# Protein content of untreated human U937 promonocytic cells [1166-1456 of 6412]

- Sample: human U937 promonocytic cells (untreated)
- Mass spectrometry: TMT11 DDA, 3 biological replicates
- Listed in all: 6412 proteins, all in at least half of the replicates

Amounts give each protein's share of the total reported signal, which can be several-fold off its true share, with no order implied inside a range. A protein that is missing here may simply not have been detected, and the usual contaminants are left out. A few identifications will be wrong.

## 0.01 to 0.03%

| Gene | Protein name |
| --- | --- |
| ABHD10 | Palmitoyl-protein thioesterase ABHD10, mitochondrial |
| ACAP2 | Arf-GAP with coiled-coil, ANK repeat and PH domain-containing protein 2 |
| ACOX1 | Peroxisomal acyl-coenzyme A oxidase 1 |
| ACP1 | Low molecular weight phosphotyrosine protein phosphatase |
| ACSL3 | Fatty acid CoA ligase Acsl3 |
| ADA | Adenosine deaminase |
| AIF1 | Allograft inflammatory factor 1 |
| AIP | AH receptor-interacting protein |
| AKR7A2 | Aflatoxin B1 aldehyde reductase member 2 |
| AMPD2 | AMP deaminase 2 |
| ANAPC7 | Anaphase-promoting complex subunit 7 |
| AP1B1 | AP-1 complex subunit beta-1 |
| AP3M1 | AP-3 complex subunit mu-1 |
| APMAP | Adipocyte plasma membrane-associated protein |
| APOBR | Apolipoprotein B receptor |
| ARF3 | ADP-ribosylation factor 3 |
| ARHGAP4 | Rho GTPase-activating protein 4 |
| ARID1A | AT-rich interactive domain-containing protein 1A |
| ARL6IP5 | PRA1 family protein 3 |
| ARMT1 | Damage-control phosphatase ARMT1 |
| ARRB1 | Beta-arrestin-1 |
| ATP1B3 | Sodium/potassium-transporting ATPase subunit beta-3 |
| ATP5PF | ATP synthase peripheral stalk subunit F6, mitochondrial |
| ATP6V1C1 | V-type proton ATPase subunit C 1 |
| ATP6V1E1 | V-type proton ATPase subunit E 1 |
| BCAS2 | Pre-mRNA-splicing factor SPF27 |
| BCCIP | BRCA2 and CDKN1A-interacting protein |
| BIRC6 | Dual E2 ubiquitin-conjugating enzyme/E3 ubiquitin-protein ligase BIRC6 |
| BOD1L1 | Biorientation of chromosomes in cell division protein 1-like 1 |
| BRIX1 | Ribosome biogenesis protein BRX1 homolog |
| BYSL | Bystin |
| C1QBP | Complement component 1 Q subcomponent-binding protein, mitochondrial |
| C9orf78 | Splicing factor C9orf78 |
| CAPNS1 | Calpain small subunit 1 |
| CARS2 | Probable cysteine--tRNA ligase, mitochondrial |
| CASP1 | Caspase-1 |
| CASP4 | Caspase-4 |
| CBL | E3 ubiquitin-protein ligase CBL |
| CDK5RAP3 | CDK5 regulatory subunit-associated protein 3 |
| CDKN2C | Cyclin-dependent kinase 4 inhibitor C |
| CEBPZ | CCAAT/enhancer-binding protein zeta |
| CFDP1 | Craniofacial development protein 1 |
| CIP2A | Protein CIP2A |
| CLIC4 | Chloride intracellular channel protein 4 |
| CLPB | Mitochondrial disaggregase |
| CLPX | ATP-dependent clpX-like chaperone, mitochondrial |
| CMPK1 | UMP-CMP kinase |
| CMTR1 | Cap-specific mRNA (nucleoside-2'-O-)-methyltransferase 1 |
| COPE | Coatomer subunit epsilon |
| COPS3 | COP9 signalosome complex subunit 3 |
| COPS6 | COP9 signalosome complex subunit 6 |
| CPSF3 | Cleavage and polyadenylation specificity factor subunit 3 |
| CRKL | Crk-like protein |
| CSNK2A2 | Casein kinase II subunit alpha' |
| CSTF3 | Cleavage stimulation factor subunit 3 |
| CTR9 | RNA polymerase-associated protein CTR9 homolog |
| CUL3 | Cullin-3 |
| CUL4A | Cullin-4A |
| CWC15 | Spliceosome-associated protein CWC15 homolog |
| DCK | Deoxycytidine kinase |
| DCPS | m7GpppX diphosphatase |
| DDX19A | ATP-dependent RNA helicase DDX19A |
| DERA | Deoxyribose-phosphate aldolase |
| DFFA | DNA fragmentation factor subunit alpha |
| DHCR24 | Delta(24)-sterol reductase |
| DHCR7 | 7-dehydrocholesterol reductase |
| DNAJC11 | DnaJ homolog subfamily C member 11 |
| DRG1 | Developmentally-regulated GTP-binding protein 1 |
| DUS3L | tRNA-dihydrouridine(47) synthase [NAD(P)(+)]-like |
| DYNC1I2 | Cytoplasmic dynein 1 intermediate chain 2 |
| EIF2AK2 | Interferon-induced, double-stranded RNA-activated protein kinase |
| EIF2B3 | Translation initiation factor eIF2B subunit gamma |
| ELP1 | Elongator complex protein 1 |
| ENSA | Alpha-endosulfine |
| EPS15 | Epidermal growth factor receptor substrate 15 |
| ERCC6L | DNA excision repair protein ERCC-6-like |
| ERP44 | Endoplasmic reticulum resident protein 44 |
| ETHE1 | Persulfide dioxygenase ETHE1, mitochondrial |
| EVL | Ena/VASP-like protein |
| EXOSC10 | Exosome complex component 10 |
| FARSA | Phenylalanine--tRNA ligase alpha subunit |
| FAU | Ubiquitin-like FUBI-ribosomal protein eS30 fusion protein |
| FDFT1 | Squalene synthase |
| FLOT2 | Flotillin-2 |
| FRYL | Protein furry homolog-like |
| FTO | Alpha-ketoglutarate-dependent dioxygenase FTO |
| G3BP2 | Ras GTPase-activating protein-binding protein 2 |
| GATAD2A | Transcriptional repressor p66-alpha |
| GBF1 | Golgi-specific brefeldin A-resistance guanine nucleotide exchange factor 1 |
| GCDH | Glutaryl-CoA dehydrogenase, mitochondrial |
| GEMIN4 | Gem-associated protein 4 |
| GLS | Glutaminase kidney isoform, mitochondrial |
| GMDS | GDP-mannose 4,6 dehydratase |
| GNAI2 | Guanine nucleotide-binding protein G(i) subunit alpha-2 |
| GNL3 | Guanine nucleotide-binding protein-like 3 |
| GOT1 | Aspartate aminotransferase, cytoplasmic |
| GPX4 | Phospholipid hydroperoxide glutathione peroxidase GPX4 |
| GRIPAP1 | GRIP1-associated protein 1 |
| GRWD1 | Glutamate-rich WD repeat-containing protein 1 |
| GTF2F1 | General transcription factor IIF subunit 1 |
| GTPBP4 | GTP-binding protein 4 |
| HEXA | Beta-hexosaminidase subunit alpha |
| HSPA14 | Heat shock 70 kDa protein 14 |
| IGBP1 | Immunoglobulin-binding protein 1 |
| ILK | Scaffold protein ILK |
| INTS13 | Integrator complex subunit 13 |
| IPO4 | Importin-4 |
| IPO9 | Importin-9 |
| IST1 | IST1 homolog |
| ITGB1 | Integrin beta-1 |
| KCNAB2 | Voltage-gated potassium channel subunit beta-2 |
| KDM3B | Lysine-specific demethylase 3B |
| LACTB2 | Endoribonuclease LACTB2 |
| LAMP1 | Lysosome-associated membrane glycoprotein 1 |
| LANCL1 | Glutathione S-transferase LANCL1 |
| LIMA1 | LIM domain and actin-binding protein 1 |
| LPCAT2 | Lysophosphatidylcholine acyltransferase 2 |
| LYPLA2 | Acyl-protein thioesterase 2 |
| MAP1S | Microtubule-associated protein 1S |
| MAPK14 | Mitogen-activated protein kinase 14 |
| MAPKAPK3 | MAP kinase-activated protein kinase 3 |
| MAPRE2 | Microtubule-associated protein RP/EB family member 2 |
| MCCC2 | Methylcrotonoyl-CoA carboxylase beta chain, mitochondrial |
| MDC1 | Mediator of DNA damage checkpoint protein 1 |
| MESD | LRP chaperone MESD |
| MICOS13 | MICOS complex subunit MIC13 |
| MLEC | Malectin |
| MPHOSPH10 | U3 small nucleolar ribonucleoprotein protein MPP10 |
| MRPL11 | Large ribosomal subunit protein uL11m |
| MRPL12 | Large ribosomal subunit protein bL12m |
| MYCBP | c-Myc-binding protein |
| NAA50 | N-alpha-acetyltransferase 50 |
| NAPG | Gamma-soluble NSF attachment protein |
| NBEAL2 | Neurobeachin-like protein 2 |
| NCKAP1L | Nck-associated protein 1-like |
| NDC80 | Kinetochore protein NDC80 homolog |
| NDUFAB1 | Acyl carrier protein, mitochondrial |
| NDUFAF2 | NADH dehydrogenase [ubiquinone] 1 alpha subcomplex assembly factor 2 |
| NDUFS3 | NADH dehydrogenase [ubiquinone] iron-sulfur protein 3, mitochondrial |
| NDUFV1 | NADH dehydrogenase [ubiquinone] flavoprotein 1, mitochondrial |
| NEK9 | Serine/threonine-protein kinase Nek9 |
| NIPBL | Nipped-B-like protein |
| NIPSNAP2 | Protein NipSnap homolog 2 |
| NIT2 | Omega-amidase NIT2 |
| NKRF | NF-kappa-B-repressing factor |
| NMT1 | Glycylpeptide N-tetradecanoyltransferase 1 |
| NOB1 | RNA-binding protein NOB1 |
| NOL11 | Nucleolar protein 11 |
| NOL6 | Nucleolar protein 6 |
| NOSIP | Nitric oxide synthase-interacting protein |
| NUDCD1 | NudC domain-containing protein 1 |
| NUDCD3 | NudC domain-containing protein 3 |
| NUP153 | Nuclear pore complex protein Nup153 |
| NUP160 | Nuclear pore complex protein Nup160 |
| NUP50 | Nuclear pore complex protein Nup50 |
| NUP85 | Nuclear pore complex protein Nup85 |
| NXF1 | Nuclear RNA export factor 1 |
| OAS3 | 2'-5'-oligoadenylate synthase 3 |
| OGDH | 2-oxoglutarate dehydrogenase complex component E1 |
| OSBPL8 | Oxysterol-binding protein-related protein 8 |
| OXSR1 | Serine/threonine-protein kinase OSR1 |
| P4HA1 | Prolyl 4-hydroxylase subunit alpha-1 |
| PABPN1 | Polyadenylate-binding protein 2 |
| PBK | Lymphokine-activated killer T-cell-originated protein kinase |
| PCBP2 | Poly(rC)-binding protein 2 |
| PCID2 | PCI domain-containing protein 2 |
| PDCD10 | Programmed cell death protein 10 |
| PDCD4 | Programmed cell death protein 4 |
| PDCL3 | Phosducin-like protein 3 |
| PFDN6 | Prefoldin subunit 6 |
| PGRMC2 | Membrane-associated progesterone receptor component 2 |
| PKN1 | Serine/threonine-protein kinase N1 |
| PLOD3 | Multifunctional procollagen lysine hydroxylase and glycosyltransferase LH3 |
| PMPCA | Mitochondrial-processing peptidase subunit alpha |
| PMPCB | Mitochondrial-processing peptidase subunit beta |
| PNPT1 | Polyribonucleotide nucleotidyltransferase 1, mitochondrial |
| POLD3 | DNA polymerase delta subunit 3 |
| POLR1A | DNA-directed RNA polymerase I subunit RPA1 |
| POP1 | Ribonucleases P/MRP protein subunit POP1 |
| POR | NADPH--cytochrome P450 reductase |
| PPAT | Amidophosphoribosyltransferase |
| PPHLN1 | Periphilin-1 |
| PPIL4 | Peptidyl-prolyl cis-trans isomerase-like 4 |
| PPIP5K2 | Inositol hexakisphosphate and diphosphoinositol-pentakisphosphate kinase 2 |
| PPME1 | Protein phosphatase methylesterase 1 |
| PPP1R18 | Phostensin |
| PPT1 | Palmitoyl-protein thioesterase 1 |
| PPWD1 | Peptidylprolyl isomerase domain and WD repeat-containing protein 1 |
| PRIM1 | DNA primase small subunit |
| PRIM2 | DNA primase large subunit |
| PRKAR1A | cAMP-dependent protein kinase type I-alpha regulatory subunit |
| PRPF3 | U4/U6 small nuclear ribonucleoprotein Prp3 |
| PSMB3 | Proteasome subunit beta type-3 |
| PSMB6 | Proteasome subunit beta type-6 |
| PSME3IP1 | PSME3-interacting protein |
| PSMG2 | Proteasome assembly chaperone 2 |
| PTK2B | Protein-tyrosine kinase 2-beta |
| PUS1 | Pseudouridylate synthase 1 homolog |
| PWP2 | Periodic tryptophan protein 2 homolog |
| PYCARD | Apoptosis-associated speck-like protein containing a CARD |
| QKI | KH domain-containing RNA-binding protein QKI |
| RAB1A | Ras-related protein Rab-1A |
| RAB35 | Ras-related protein Rab-35 |
| RAB3GAP1 | Rab3 GTPase-activating protein catalytic subunit |
| RAB8A | Ras-related protein Rab-8A |
| RALA | Ras-related protein Ral-A |
| RBBP4 | Histone-binding protein RBBP4 |
| RBM12 | RNA-binding protein 12 |
| RDX | Radixin |
| REEP5 | Receptor expression-enhancing protein 5 |
| RFC5 | Replication factor C subunit 5 |
| RHOG | Rho-related GTP-binding protein RhoG |
| RNASEH2A | Ribonuclease H2 subunit A |
| RNASEH2B | Ribonuclease H2 subunit B |
| RNF20 | E3 ubiquitin-protein ligase BRE1A |
| RNMT | mRNA cap guanine-N(7) methyltransferase |
| RPL38 | Large ribosomal subunit protein eL38 |
| RPN2 | Dolichyl-diphosphooligosaccharide--protein glycosyltransferase subunit 2 |
| RPS15 | Small ribosomal subunit protein uS19 |
| RRP1 | Ribosomal RNA processing protein 1 homolog A |
| RRP9 | U3 small nucleolar RNA-interacting protein 2 |
| RRS1 | Ribosome biogenesis regulatory protein homolog |
| RSU1 | Ras suppressor protein 1 |
| RUSF1 | RUS family member 1 |
| SEC13 | Protein SEC13 homolog |
| SEC22B | Vesicle-trafficking protein SEC22b |
| SEC23B | Protein transport protein Sec23B |
| SEC23IP | SEC23-interacting protein |
| SEC63 | Translocation protein SEC63 homolog |
| SF3B6 | Splicing factor 3B subunit 6 |
| SH3BGRL3 | SH3 domain-binding glutamic acid-rich-like protein 3 |
| SHMT1 | Serine hydroxymethyltransferase, cytosolic |
| SKAP2 | Src kinase-associated phosphoprotein 2 |
| SKIC8 | Superkiller complex protein 8 |
| SLFN11 | Schlafen family member 11 |
| SLIRP | SRA stem-loop-interacting RNA-binding protein, mitochondrial |
| SLTM | SAFB-like transcription modulator |
| SMARCE1 | SWI/SNF-related matrix-associated actin-dependent regulator of chromatin subfamily E member 1 |
| SNRNP40 | U5 small nuclear ribonucleoprotein 40 kDa protein |
| SNRPD3 | Small nuclear ribonucleoprotein Sm D3 |
| SNRPG | Small nuclear ribonucleoprotein G |
| SNX1 | Sorting nexin-1 |
| SPAG9 | C-Jun-amino-terminal kinase-interacting protein 4 |
| SPCS2 | Signal peptidase complex subunit 2 |
| SRI | Sorcin |
| SRPK1 | SRSF protein kinase 1 |
| SRPRB | Signal recognition particle receptor subunit beta |
| SRRM1 | Serine/arginine repetitive matrix protein 1 |
| SRSF10 | Serine/arginine-rich splicing factor 10 |
| SRSF5 | Serine/arginine-rich splicing factor 5 |
| SSBP1 | Single-stranded DNA-binding protein, mitochondrial |
| SUGP2 | SURP and G-patch domain-containing protein 2 |
| SUMO2 | Small ubiquitin-related modifier 2 |
| TBC1D5 | TBC1 domain family member 5 |
| TBL3 | Transducin beta-like protein 3 |
| TECR | Very-long-chain enoyl-CoA reductase |
| THOC1 | THO complex subunit 1 |
| TIMM8B | Mitochondrial import inner membrane translocase subunit Tim8 B |
| TMEM214 | Transmembrane protein 214 |
| TMX1 | Thioredoxin-related transmembrane protein 1 |
| TOMM34 | Mitochondrial import receptor subunit TOM34 |
| TOR1AIP1 | Torsin-1A-interacting protein 1 |
| TPD52L2 | Tumor protein D54 |
| TRA2A | Transformer-2 protein homolog alpha |
| TRMT10C | tRNA methyltransferase 10 homolog C |
| TSFM | Elongation factor Ts, mitochondrial |
| TSR1 | Pre-rRNA-processing protein TSR1 homolog |
| TTC1 | Tetratricopeptide repeat protein 1 |
| TUBGCP2 | Gamma-tubulin complex component 2 |
| TYMS | Thymidylate synthase |
| U2AF1 | Splicing factor U2AF 35 kDa subunit |
| UBXN1 | UBX domain-containing protein 1 |
| UCHL5 | Ubiquitin carboxyl-terminal hydrolase isozyme L5 |
| UMPS | Uridine 5'-monophosphate synthase |
| USP8 | Ubiquitin carboxyl-terminal hydrolase 8 |
| UTP15 | U3 small nucleolar RNA-associated protein 15 homolog |
| VAMP8 | Vesicle-associated membrane protein 8 |
| VAT1 | Synaptic vesicle membrane protein VAT-1 homolog |
| VTA1 | Vacuolar protein sorting-associated protein VTA1 homolog |
| WAS | Actin nucleation-promoting factor WAS |
| WBP11 | WW domain-binding protein 11 |
| WDR36 | WD repeat-containing protein 36 |
| WDR75 | WD repeat-containing protein 75 |
| WDR82 | WD repeat-containing protein 82 |
| YKT6 | Synaptobrevin homolog YKT6 |
| YLPM1 | YLP motif-containing protein 1 |
| ZC3H18 | Zinc finger CCCH domain-containing protein 18 |
| ZC3H4 | Zinc finger CCCH domain-containing protein 4 |
| ZMPSTE24 | CAAX prenyl protease 1 homolog |
| ZNF326 | DBIRD complex subunit ZNF326 |
| ZNF638 | Zinc finger protein 638 |